## chchd3a MICOS complex subunit in Danio rerio [A0A0R4IUL1]

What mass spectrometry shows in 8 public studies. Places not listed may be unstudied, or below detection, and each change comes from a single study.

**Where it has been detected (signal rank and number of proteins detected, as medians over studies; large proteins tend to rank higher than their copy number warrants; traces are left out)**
• ventricle [no. 760 of 5000 (1 study)]
• atrium [no. 950 of 5300 (1 study)]
• heart atrium [no. 440 of 830 (1 study)]
• larval trunk [no. 1300 of 5700 (1 study)]
• sperm [no. 1400 of 4700 (1 study)]
• embryo [no. 2100 of 5700 (2 studies, 670 to 3600)]
• eye [no. 1700 of 2700 (1 study)]
• liver [no. 2500 of 5200 (1 study)]

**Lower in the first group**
• whole eyes of adult zebrafish; bbs1 knockout vs wild type: 6.9-fold (n=4)